## APZ42_022725 – 60S ribosomal protein L26, Daphnia magna

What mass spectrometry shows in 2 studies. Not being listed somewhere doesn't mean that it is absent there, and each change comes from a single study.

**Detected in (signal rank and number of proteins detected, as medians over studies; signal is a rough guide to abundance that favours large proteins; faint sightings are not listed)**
• gut — #180 of 5000 (1 study)
• whole body — #200 of 4400 (1 study)
• whole organism — #690 of 2300 (1 study)